REF2 (RNA end formation protein 2), Saccharomyces cerevisiae [P42073]

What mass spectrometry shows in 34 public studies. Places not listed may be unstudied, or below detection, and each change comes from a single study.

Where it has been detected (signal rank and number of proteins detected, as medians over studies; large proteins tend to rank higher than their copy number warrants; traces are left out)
• cultured cells — no. 2100 of 3800 (31 studies, middle half 1900 to 2400)

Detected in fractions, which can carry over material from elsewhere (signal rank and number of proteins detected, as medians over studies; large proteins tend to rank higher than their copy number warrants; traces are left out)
• cultured cells, chromatin — no. 1000 of 4000 (1 study)

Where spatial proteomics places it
• nucleus — yeast cells

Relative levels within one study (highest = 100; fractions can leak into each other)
• fractions of cultured cells: crude membranes 100, whole 61, ER membranes, Rtn1 immunoisolation 31, carbonate-washed membranes 26

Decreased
• wild-type Saccharomyces cerevisiae cells grown in SCD medium | tunicamycin (4 h) vs untreated | 1.8-fold (n=4)
• Saccharomyces cerevisiae cells | 42 °C for 60 min vs 25 °C, wild type | 2-fold (n=3)

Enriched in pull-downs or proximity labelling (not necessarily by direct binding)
• pull-downs from Saccharomyces cerevisiae cell lysates | microcystin-LR beads (rapamycin-treated cells) vs empty beads | 3.3-fold (n=3)
• pull-downs from Saccharomyces cerevisiae cell lysates | microcystin-LR beads (exponentially growing cells) vs empty beads | 5.1-fold (n=3)

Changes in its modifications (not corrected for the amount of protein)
• S396 phosphorylation (P42073): Saccharomyces cerevisiae cells grown in synthetic dextrose complete medium | rim15 deletion vs wild type, both treated with rapamycin for 1 h | 2-fold higher (n=3)